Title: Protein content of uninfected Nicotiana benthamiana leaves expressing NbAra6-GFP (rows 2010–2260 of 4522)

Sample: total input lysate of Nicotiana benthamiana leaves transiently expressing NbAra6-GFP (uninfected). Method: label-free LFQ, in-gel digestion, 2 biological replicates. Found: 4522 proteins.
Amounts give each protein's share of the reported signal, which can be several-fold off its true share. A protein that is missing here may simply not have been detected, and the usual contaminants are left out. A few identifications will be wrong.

histone H1-like (XP_019229955.1) (NbE44071683.1): 22 ppm; L-ascorbate peroxidase 2, cytosolic-like (XP_016433193.1) (NbD035922.1): 22 ppm; 7-hydroxymethyl chlorophyll a reductase, chloroplastic (XP_019253728.1) (NbD014718.1): 22 ppm; monocopper oxidase-like protein SKU5 (XP_019243701.1) (NbE03054712.1): 22 ppm; uncharacterized protein LOC107810922 (XP_016491244.1) (NbD043866.1): 22 ppm; very-long-chain 3-oxoacyl-CoA reductase 1 (XP_009590833.1) (NbD024270.1): 22 ppm; 60S ribosomal protein L23a-like (XP_019226632.1) (NbD005938.1): 22 ppm; dihydrolipoyl dehydrogenase 2, chloroplastic-like (XP_019254283.1) (NbD029366.1): 22 ppm; succinyl-CoA ligase (NbD007729.1): 22 ppm; 60S ribosomal protein L10a-1 (XP_019249427.1) (NbD027909.1): 22 ppm; protein MITOFERRINLIKE 1, chloroplastic-like (XP_016441497.1) (NbD040343.1): 22 ppm; protein ACCUMULATION AND REPLICATION OF CHLOROPLASTS 6, chloroplastic (XP_019265134.1) (NbD001649.1): 22 ppm; uncharacterized protein LOC109209881 (XP_019228784.1) (NbD022359.1): 22 ppm; fumarate hydratase 1, mitochondrial-like (XP_009778289.1) (NbD007275.1): 22 ppm; ubiquitin-activating enzyme E1 1-like isoform X2 (XP_019234013.1) (NbD043564.1): 22 ppm; cytochrome P450 71A1-like (XP_016505274.1) (NbE03057724.1): 22 ppm; phosphoglucan phosphatase DSP4, amyloplastic isoform X1 (XP_009796923.1) (NbD007901.1): 22 ppm; REF/SRPP-like protein At1g67360 (XP_016483606.1) (NbD032899.1): 22 ppm; proteinase inhibitor type-2 (XP_019235327.1) (NbD040531.1): 22 ppm; glycerophosphodiester phosphodiesterase GDPDL3-like (XP_019224116.1) (NbD029643.1): 22 ppm; protein CHLORORESPIRATORY REDUCTION 6, chloroplastic-like (XP_016493131.1) (NbD015738.1): 22 ppm; NADH dehydrogenase [ubiquinone] 1 alpha subcomplex subunit 8-B-like (XP_019231708.1) (NbD051193.1): 22 ppm.
adenosine kinase 2 (XP_016514644.1) (NbD052515.1): 21 ppm; MAR-binding filament-like protein 1-1 (XP_009804470.1) (NbD015540.1): 21 ppm; importin beta-like SAD2 (XP_009613928.1) (NbD011024.1): 21 ppm; NHP2-like protein 1 (XP_019225438.1) (NbE03055201.1): 21 ppm; uncharacterized protein LOC107830885 isoform X1 (XP_016514049.1) (NbD049728.1): 21 ppm; acetylajmalan esterase-like (XP_016511304.1) (NbD038119.1): 21 ppm; alpha-1,4 glucan phosphorylase L-1 isozyme, chloroplastic/amyloplastic (XP_019260179.1) (NbD017294.1): 21 ppm; protein-ribulosamine 3-kinase, chloroplastic isoform X4 (XP_016480497.1) (NbD036377.1): 21 ppm; uncharacterized protein LOC104114934 (XP_009623785.1) (NbD023533.1): 21 ppm; uncharacterized protein LOC104092313 (XP_009596178.1) (NbD009657.1): 21 ppm; superoxide dismutase (NbD031200.1): 21 ppm; protein LOW PSII ACCUMULATION 1, chloroplastic-like (XP_016496469.1) (NbD023251.1): 21 ppm; 60S ribosomal protein L32-1-like (XP_019262403.1) (NbD014004.1): 21 ppm; uncharacterized protein LOC109226649 (XP_019247014.1) (NbD008456.1): 21 ppm; rubredoxin-like (XP_016452113.1) (NbD038036.1): 21 ppm; uncharacterized protein LOC104218533 isoform X1 (XP_009767360.1) (NbD049569.1): 21 ppm; 2-oxoisovalerate dehydrogenase subunit alpha 1, mitochondrial-like isoform X1 (XP_016485227.1) (NbD044540.1): 21 ppm; 60S ribosomal protein L44 (XP_019265834.1) (NbE44069505.1): 21 ppm; phenylalanine--tRNA ligase beta subunit, cytoplasmic-like (XP_016479217.1) (NbD022849.1): 21 ppm; importin subunit beta-1-like (XP_009784181.1) (NbD027963.1): 21 ppm; UBP1-associated protein 2B-like (XP_016513979.1) (NbD033586.1): 21 ppm; ferritin-2, chloroplastic (XP_019243215.1) (NbD010041.1): 21 ppm.
uncharacterized N-acetyltransferase ycf52-like (XP_016466996.1) (NbD046323.1): 21 ppm; glutamyl-tRNA(Gln) amidotransferase subunit A, chloroplastic/mitochondrial (XP_019235335.1) (NbD030517.1): 21 ppm; peroxidase P7-like (XP_016498268.1) (NbD043669.1): 21 ppm; protein YLS3-like (XP_016457224.1) (NbD042806.1): 21 ppm; cytochrome P450 97B2, chloroplastic isoform X1 (XP_009784850.1) (NbE05066496.1): 21 ppm; uncharacterized protein LOC109217160 (XP_019236932.1) (NbD018311.1): 21 ppm; glutathione S-transferase DHAR2-like (XP_016452737.1) (NbD045336.1): 21 ppm; developmentally-regulated G-protein 2 (XP_019253515.1) (NbD040669.1): 21 ppm; novel plant SNARE 13-like (XP_016477842.1) (NbD051328.1): 21 ppm; thiamine thiazole synthase, chloroplastic-like (XP_016475399.1) (NbD047719.1): 21 ppm; thioredoxin reductase NTRB-like (XP_019236930.1) (NbD049046.1): 21 ppm; chorismate synthase 1, chloroplastic (XP_016444412.1) (NbD003912.1): 21 ppm; uncharacterized protein LOC107829775 (XP_016512731.1) (NbD006638.1): 21 ppm; probable cinnamyl alcohol dehydrogenase 2 (XP_019248051.1) (NbD041408.1): 21 ppm; uricase-2 isozyme 1 (XP_019231380.1) (NbD018560.1): 21 ppm; uridine 5-monophosphate synthase-like (XP_016472649.1) (NbD034359.1): 21 ppm; ribose-phosphate pyrophosphokinase 4-like (XP_019251651.1) (NbD030523.1): 21 ppm; stomatin-like protein 2, mitochondrial (XP_016458962.1) (NbD012883.1): 21 ppm; small ubiquitin-related modifier 2 isoform X2 (XP_019250239.1) (NbD032809.1): 21 ppm; 40S ribosomal protein S4-like (XP_019250173.1) (NbD002901.1): 21 ppm; mitochondrial import inner membrane translocase subunit TIM22-2-like (XP_016438488.1) (NbD042503.1): 21 ppm; glycine-rich RNA-binding protein-like (XP_019261400.1) (NbE03062345.1): 21 ppm.
Partial, phosphoribosylglycinamide formyltransferase, chloroplastic (XP_009617382.1) (NbD026974.1): 21 ppm; uncharacterized protein LOC109208159 (XP_019226755.1) (NbD040151.1): 21 ppm; pyrophosphate--fructose 6-phosphate 1-phosphotransferase subunit beta (XP_019263751.1) (NbD021627.1): 21 ppm; NADH dehydrogenase [ubiquinone] 1 beta subcomplex subunit 7-like (XP_019258521.1) (NbD010112.1): 21 ppm; succinate dehydrogenase subunit 7A, mitochondrial (XP_016476761.1) (NbD039859.1): 21 ppm; 5-oxoprolinase-like (XP_016482820.1) (NbD006165.1): 21 ppm; threonine--tRNA ligase, mitochondrial 1 (XP_019227657.1) (NbD037529.1): 21 ppm; adenine phosphoribosyltransferase 5 isoform X1 (XP_019252572.1) (NbD030045.1): 21 ppm; mevalonate 5-disphosphate decarboxylase (BAR94036.1) (NbD024077.1): 20 ppm; photosystem I chlorophyll a/b-binding protein 6, chloroplastic (XP_019246931.1) (NbD031824.1): 20 ppm; enoyl-[acyl-carrier-protein] reductase (NbD037323.1): 20 ppm; 50S ribosomal protein 6, chloroplastic (XP_019264537.1) (NbD017876.1): 20 ppm; subtilisin-like protease SBT1.7 (XP_016445807.1) (NbD006086.1): 20 ppm; dihydrodipicolinate reductase-like protein CRR1, chloroplastic (XP_016481977.1) (NbD006851.1): 20 ppm; PRA1 family protein B1-like (XP_016455316.1) (NbD045568.1): 20 ppm; universal stress protein PHOS32 isoform X2 (XP_009630215.1) (NbD014802.1): 20 ppm; thioredoxin M3, chloroplastic-like (XP_016458522.1) (NbD039230.1): 20 ppm; probable aldo-keto reductase 2 isoform X1 (XP_009602070.1) (NbD002705.1): 20 ppm; UBP1-associated protein 2C-like (XP_016463636.1) (NbE44071192.1): 20 ppm; 6-phosphogluconate dehydrogenase, decarboxylating 3 (XP_016467016.1) (NbD046324.1): 20 ppm; isocitrate dehydrogenase (NbD032401.1): 20 ppm; oxalate--CoA ligase-like (XP_016459768.1) (NbD005389.1): 20 ppm.
60S ribosomal protein L7-2 (XP_019262847.1) (NbD022222.1): 20 ppm; T-complex protein 1 subunit delta-like (XP_016487026.1) (NbD024834.1): 20 ppm; acylpyruvase FAHD1, mitochondrial-like (XP_009757466.1) (NbD037039.1): 20 ppm; protein DJ-1 homolog D (XP_019247468.1) (NbD009676.1): 20 ppm; probable envelope ADP,ATP carrier protein, chloroplastic (XP_019250383.1) (NbD010694.1): 20 ppm; serine hydroxymethyltransferase 3, chloroplastic-like (XP_019223475.1) (NbE03056726.1): 20 ppm; 30S ribosomal protein 2, chloroplastic (XP_019259052.1) (NbE44073769.1): 20 ppm; quinone oxidoreductase-like protein 2 homolog (XP_016512368.1) (NbD043992.1): 20 ppm; 40S ribosomal protein S11 (XP_019254927.1) (NbD037633.1): 20 ppm; kirola-like (XP_009616726.1) (NbD019588.1): 20 ppm; 1-aminocyclopropane-1-carboxylate oxidase homolog 4-like isoform X1 (XP_019228220.1) (NbE03054544.1): 20 ppm; psbP domain-containing protein 2, chloroplastic-like isoform X1 (XP_016452234.1) (NbD014126.1): 20 ppm; single-stranded DNA-binding protein WHY1, chloroplastic-like (XP_019257017.1) (NbD049902.1): 20 ppm; 60S ribosomal protein L21-2-like (XP_016468588.1) (NbD048922.1): 20 ppm; aspartate carbamoyltransferase 1, chloroplastic-like (XP_016485222.1) (NbD006790.1): 20 ppm; ADP,ATP carrier protein, mitochondrial (XP_009760860.1) (NbD040873.1): 20 ppm; 15 kDa selenoprotein (XP_019233668.1) (NbD043316.1): 20 ppm; ran-binding protein 1 homolog c-like (XP_016446173.1) (NbD052403.1): 20 ppm; PHD finger-like domain-containing protein 5B (XP_019261464.1) (NbD014618.1): 20 ppm; protein EXORDIUM-like (XP_019226031.1) (NbD033696.1): 20 ppm; malate dehydrogenase, cytoplasmic-like isoform X1 (XP_016498582.1) (NbD007319.1): 20 ppm; asparagine synthetase [glutamine-hydrolyzing] 2 (XP_016470394.1) (NbD014819.1): 20 ppm.
eukaryotic peptide chain release factor GTP-binding subunit ERF3A-like isoform X1 (XP_009780285.1) (NbD042535.1): 20 ppm; T-complex protein 1 subunit alpha (XP_016446555.1) (NbD042584.1): 20 ppm; ALY protein (CAJ44458.1) (NbD020462.1): 20 ppm; universal stress protein PHOS34-like (XP_019238982.1) (NbD048992.1): 20 ppm; DNA repair RAD52-like protein 1, mitochondrial (XP_019266555.1) (NbD023230.1): 20 ppm; NADH dehydrogenase [ubiquinone] 1 beta subcomplex subunit 2-like (XP_019236298.1) (NbD009401.1): 20 ppm; hydroxyacylglutathione hydrolase cytoplasmic (XP_009781128.1) (NbD025345.1): 20 ppm; heat shock 70 kDa protein 15-like (XP_016468159.1) (NbD029169.1): 20 ppm; probable inactive shikimate kinase like 1, chloroplastic (XP_019225994.1) (NbE03058025.1): 20 ppm; transmembrane emp24 domain-containing protein p24beta3-like (XP_016479057.1) (NbE03058894.1): 20 ppm; Partial, 60S ribosomal protein L7-2-like (XP_019232811.1) (NbD012443.1): 20 ppm; methylmalonate-semialdehyde dehydrogenase [acylating], mitochondrial (XP_009781820.1) (NbD000775.1): 20 ppm; cell wall / vacuolar inhibitor of fructosidase 1-like (XP_019223933.1) (NbD016124.1): 19 ppm; NAD(P)H-quinone oxidoreductase subunit M, chloroplastic-like (XP_016511660.1) (NbD043027.1): 19 ppm; 40S ribosomal protein S11 (XP_016461708.1) (NbD012346.1): 19 ppm; probable 6-phosphogluconolactonase 4, chloroplastic isoform X1 (XP_018623047.1) (NbD042146.1): 19 ppm; probable UDP-arabinopyranose mutase 5 isoform X2 (XP_019259503.1) (NbD002018.1): 19 ppm; dynamin-related protein 5A (XP_019229600.1) (NbD028787.1): 19 ppm; chlorophyll(ide) b reductase NOL, chloroplastic (XP_019263152.1) (NbD021905.1): 19 ppm; protein TIC 40, chloroplastic (XP_019234061.1) (NbD042626.1): 19 ppm; dihydrolipoyllysine-residue acetyltransferase component 4 of pyruvate dehydrogenase complex, chloroplastic-like (XP_016438830.1) (NbD018950.1): 19 ppm; probable mitochondrial-processing peptidase subunit beta, mitochondrial (XP_018628756.1) (NbD042819.1): 19 ppm.
luminal-binding protein (XP_016484998.1) (NbD049851.1): 19 ppm; uncharacterized protein LOC107827241 isoform X1 (XP_016509826.1) (NbD019970.1): 19 ppm; eukaryotic translation initiation factor 3 subunit J-A-like isoform X1 (XP_016514258.1) (NbD036019.1): 19 ppm; pyrophosphate--fructose 6-phosphate 1-phosphotransferase subunit alpha (XP_019252015.1) (NbD052363.1): 19 ppm; uncharacterized protein LOC109223837 (XP_019243830.1) (NbD003835.1): 19 ppm; valine--tRNA ligase, chloroplastic/mitochondrial 2 isoform X1 (XP_019247144.1) (NbD016593.1): 19 ppm; reticulon-like protein B2 (XP_016510118.1) (NbD010998.1): 19 ppm; glutamyl-tRNA reductase-binding protein, chloroplastic isoform X1 (XP_019229890.1) (NbD040480.1): 19 ppm; 4-alpha-glucanotransferase, chloroplastic/amyloplastic isoform X1 (XP_019266351.1) (NbD036354.1): 19 ppm; syntaxin-71-like (XP_016462980.1) (NbD039277.1): 19 ppm; membrane-anchored ubiquitin-fold protein 2-like (XP_019224916.1) (NbD044578.1): 19 ppm; 26S proteasome non-ATPase regulatory subunit 8 homolog A-like (XP_009629167.1) (NbD041888.1): 19 ppm; phosphoserine aminotransferase 2, chloroplastic-like (XP_009792779.1) (NbE03060052.1): 19 ppm; thioredoxin-like protein AAED1, chloroplastic (XP_016447214.1) (NbE03059912.1): 19 ppm; Partial, expansin-A1-like (XP_009593802.2) (NbD052496.1): 19 ppm; lysosomal beta glucosidase-like (XP_009786312.1) (NbD001635.1): 19 ppm; uncharacterized protein LOC109214029 (XP_019233443.1) (NbD005156.1): 19 ppm; photosynthetic NDH subunit of lumenal location 3, chloroplastic-like (XP_016445648.1) (NbD017096.1): 19 ppm; protein PAM68, chloroplastic (XP_019239654.1) (NbD037384.1): 19 ppm; putative glutathione-specific gamma-glutamylcyclotransferase 2 (XP_016466417.1) (NbD009432.1): 19 ppm; sucrose synthase (XP_019234387.1) (NbD045582.1): 19 ppm; histone H2B.3 (XP_019235504.1) (NbD036082.1): 19 ppm.
alpha-soluble NSF attachment protein-like (XP_016455559.1) (NbD047169.1): 19 ppm; uncharacterized protein LOC109226486 (XP_019246794.1) (NbD036368.1): 19 ppm; heat shock protein 90-6, mitochondrial (XP_019239508.1) (NbD021021.1): 19 ppm; adenosylhomocysteinase-like (XP_016434848.1) (NbD012482.1): 19 ppm; mitochondrial-processing peptidase subunit alpha-like (XP_019245878.1) (NbD026416.1): 19 ppm; probable plastid-lipid-associated protein 10, chloroplastic isoform X1 (XP_019255401.1) (NbD045469.1): 19 ppm; T-complex protein 1 subunit zeta 1 (XP_019223578.1) (NbD020449.1): 19 ppm; putative glucose-6-phosphate 1-epimerase (XP_016484535.1) (NbD052698.1): 19 ppm; Partial, 29 kDa ribonucleoprotein B, chloroplastic (XP_009781652.1) (NbD033376.1): 19 ppm; enolase 1, chloroplastic (XP_019240811.1) (NbD047173.1): 19 ppm; ADP-ribosylation factor-like protein 8c isoform X2 (XP_019252666.1) (NbD021061.1): 19 ppm; uncharacterized protein At2g34160-like (XP_019254616.1) (NbD051707.1): 19 ppm; K( ) efflux antiporter 2, chloroplastic-like (XP_009768183.1) (NbE44074130.1): 19 ppm; Partial, calmodulin-7-like isoform X2 (XP_016493991.1) (NbD008144.1): 19 ppm; 14-3-3 protein 8 isoform X1 (XP_018629965.1) (NbD044603.1): 19 ppm; chlorophyll a-b binding protein P4, chloroplastic-like (XP_009587071.1) (NbD051507.1): 19 ppm; thioredoxin H9-like (XP_019231349.1) (NbD027853.1): 19 ppm; cinnamoyl-CoA reductase 1 (XP_009794045.1) (NbD041106.1): 19 ppm; clathrin light chain 1-like (XP_016434604.1) (NbD011498.1): 19 ppm; histone deacetylase complex subunit SAP18-like (XP_016499525.1) (NbD011223.1): 19 ppm; 40S ribosomal protein S8-like (XP_016446407.1) (NbD046392.1): 19 ppm; auxin-repressed 12.5 kDa protein-like (XP_016470504.1) (NbD042103.1): 19 ppm.
signal peptidase complex subunit 3B-like (XP_019228162.1) (NbD010790.1): 19 ppm; mitochondrial pyruvate carrier 4-like (XP_019229928.1) (NbD025000.1): 19 ppm; polyadenylate-binding protein RBP45-like (XP_019225660.1) (NbE44072868.1): 19 ppm; uncharacterized protein LOC104097318 (XP_009602172.1) (NbD034198.1): 19 ppm; enoyl-CoA hydratase 2, peroxisomal-like isoform X1 (XP_016457697.1) (NbD030322.1): 19 ppm; 2,3-bisphosphoglycerate-independent phosphoglycerate mutase-like (XP_016514948.1) (NbD034490.1): 18 ppm; peroxidase 12-like (XP_019243126.1) (NbE44070876.1): 18 ppm; annexin D5-like (XP_016508258.1) (NbD001085.1): 18 ppm; uncharacterized protein SYNPCC7002_A1590-like (XP_016467792.1) (NbD011767.1): 18 ppm; calcineurin subunit B-like (XP_016515042.1) (NbD018592.1): 18 ppm; uncharacterized methyltransferase At2g41040, chloroplastic (XP_019266725.1) (NbD015740.1): 18 ppm; uncharacterized protein LOC109231095 isoform X1 (XP_019252197.1) (NbD032033.1): 18 ppm; gamma-interferon-inducible lysosomal thiol reductase-like (XP_019233982.1) (NbD051111.1): 18 ppm; peptidyl-prolyl cis-trans isomerase CYP21-3, mitochondrial-like (XP_009792364.1) (NbD038381.1): 18 ppm; ubiquitin-conjugating enzyme E2 7-like (XP_019237402.1) (NbD004275.1): 18 ppm; uncharacterized protein LOC104238234 isoform X1 (XP_009790839.1) (NbD046341.1): 18 ppm; actin-depolymerizing factor 2-like (XP_019263025.1) (NbD022342.1): 18 ppm; 60S ribosomal protein L22-3-like (XP_016432556.1) (NbD029198.1): 18 ppm; glucose-1-phosphate adenylyltransferase large subunit 3, chloroplastic/amyloplastic-like (XP_016486137.1) (NbE03056791.1): 18 ppm; uncharacterized protein LOC107818070 (XP_016499479.1) (NbD014406.1): 18 ppm; heat shock 70 kDa protein 15-like (XP_019237220.1) (NbE44074027.1): 18 ppm; uncharacterized protein LOC109223832 (XP_019243817.1) (NbD035560.1): 18 ppm.
lignin-forming anionic peroxidase-like (XP_016452683.1) (NbD026291.1): 18 ppm; calreticulin (XP_019242768.1) (NbD004413.1): 18 ppm; mitochondrial uncoupling protein 5-like (XP_016492263.1) (NbD049773.1): 18 ppm; ATP synthase subunit epsilon, mitochondrial (XP_016436242.1) (NbD040478.1): 18 ppm; uncharacterized protein LOC109239933 (XP_019262084.1) (NbD011432.1): 18 ppm; nudix hydrolase 3 isoform X1 (XP_018633242.1) (NbD013138.1): 18 ppm; protein TIC 100 isoform X1 (XP_009616746.1) (NbD007742.1): 18 ppm; uncharacterized protein LOC107777748 (XP_016453363.1) (NbE03056783.1): 18 ppm; probable prefoldin subunit 2 (XP_019225828.1) (NbD006838.1): 18 ppm; alpha-1,4-glucan-protein synthase (NbD033229.1): 18 ppm; 26S proteasome non-ATPase regulatory subunit 4 homolog (XP_019229271.1) (NbD037977.1): 18 ppm; small nuclear ribonucleoprotein Sm D1-like (XP_016502317.1) (NbD028449.1): 18 ppm; glutamyl-tRNA(Gln) amidotransferase subunit B, chloroplastic/mitochondrial (XP_019253698.1) (NbD035002.1): 18 ppm; proline--tRNA ligase, cytoplasmic-like (XP_016511927.1) (NbE03056649.1): 18 ppm; 21 kDa protein-like isoform X2 (XP_016492542.1) (NbD031627.1): 18 ppm; alanine--tRNA ligase, chloroplastic/mitochondrial (XP_019244103.1) (NbE03055964.1): 18 ppm; 12-oxophytodienoate reductase 3 (XP_019256011.1) (NbD034546.1): 18 ppm; glycine--tRNA ligase, mitochondrial 1-like (XP_019244090.1) (NbD014128.1): 18 ppm; ATP-citrate synthase beta chain protein 2 isoform X1 (XP_009789290.1) (NbD026492.1): 18 ppm; Partial, phosphoglycerate mutase-like protein 1 (XP_019238830.1) (NbD038840.1): 18 ppm; 5-epi-aristolochene synthase-like (XP_016454399.1) (NbD006109.1): 18 ppm; selenoprotein O-like (XP_009801731.1) (NbD031355.1): 18 ppm.
calmodulin (XP_019228381.1) (NbD033746.1): 18 ppm; small nuclear ribonucleoprotein-associated protein B-like (XP_009772619.1) (NbD015059.1): 18 ppm; oxysterol-binding protein-related protein 3A (XP_019254637.1) (NbD008383.1): 18 ppm; stem-specific protein TSJT1-like (XP_016461062.1) (NbD005359.1): 18 ppm; tobamovirus multiplication protein 2A-like (XP_016505216.1) (NbD020816.1): 18 ppm; enolase-like (XP_009764205.1) (NbD033120.1): 18 ppm; copper-transporting ATPase PAA1, chloroplastic isoform X1 (XP_009792008.1) (NbE03056558.1): 18 ppm; serine/threonine-protein kinase STN8, chloroplastic (XP_019254703.1) (NbD000945.1): 18 ppm; 60S ribosomal protein L27a-3 (XP_019243628.1) (NbD043287.1): 18 ppm; ras-related protein YPT3 (XP_016503553.1) (NbD004376.1): 17 ppm; MFP1 attachment factor 1-like (XP_019267088.1) (NbE03061938.1): 17 ppm; prohibitin-1, mitochondrial-like (XP_019263650.1) (NbD018346.1): 17 ppm; probable xyloglucan endotransglucosylase/hydrolase protein 7 (XP_016507323.1) (NbD043656.1): 17 ppm; glycine-rich protein-like (XP_019230167.1) (NbD008889.1): 17 ppm; trafficking protein particle complex subunit 2 (XP_019248131.1) (NbD048276.1): 17 ppm; peptidyl-prolyl cis-trans isomerase CYP18-1 isoform X2 (XP_019228361.1) (NbD023316.1): 17 ppm; AAA-ATPase At3g50940-like (XP_016468477.1) (NbD045132.1): 17 ppm; probable mitochondrial-processing peptidase subunit beta, mitochondrial (XP_009610110.1) (NbD005649.1): 17 ppm; membrane magnesium transporter (XP_019250016.1) (NbD053195.1): 17 ppm; U2 small nuclear ribonucleoprotein A (XP_019243928.1) (NbE03055518.1): 17 ppm; geranylgeranyl diphosphate reductase, chloroplastic (XP_016459713.1) (NbD036095.1): 17 ppm; superoxide dismutase (NbE03054066.1): 17 ppm.
exportin-2 (XP_019267377.1) (NbD007203.1): 17 ppm; mitochondrial import receptor subunit TOM40-1-like, partial (XP_009803299.1) (NbD035191.1): 17 ppm; 40S ribosomal protein S24-1 (XP_019259789.1) (NbD047260.1): 17 ppm; protein LYK5-like (XP_016479215.1) (NbD031263.1): 17 ppm; pyruvate dehydrogenase E1 component subunit beta-1, mitochondrial-like (XP_016496674.1) (NbE03059612.1): 17 ppm; putative glucose-6-phosphate 1-epimerase (XP_016496054.1) (NbD008543.1): 17 ppm; nucleosome assembly protein 1 (XP_019235670.1) (NbD038578.1): 17 ppm; uncharacterized protein At4g28440-like (XP_009784162.1) (NbD039705.1): 17 ppm; prefoldin subunit 1 isoform X1 (XP_019262433.1) (NbE05064881.1): 17 ppm.